# Pseudomonas putida Zinc metalloprotease (rseP) [Q88MH3]

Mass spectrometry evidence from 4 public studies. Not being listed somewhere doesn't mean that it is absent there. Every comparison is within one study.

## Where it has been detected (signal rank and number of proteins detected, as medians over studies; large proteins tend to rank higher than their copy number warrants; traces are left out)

  cultured cells	#1300 of 2600 (3 studies, 740 to 1600)

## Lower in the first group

  CRISPRi PP_0368+PP_0751+PP_0812 vs control strain [Pseudomonas putida KT2440 CRISPRi strains engineered for isoprenol production]: 4.5x (n=3)
  CRISPRi PP_0368+PP_0751+PP_0813 vs control strain [Pseudomonas putida KT2440 CRISPRi strains engineered for isoprenol production]: 5.9x (n=3)
  CRISPRi PP_0812+PP_0813+PP_0814 vs control strain [Pseudomonas putida KT2440 CRISPRi strains engineered for isoprenol production]: 4.3x (n=3)
  0.2 mM NaF vs no NaF in crcB deletion [Pseudomonas putida KT2440 cells in early exponential growth]: 1.5x (n=3)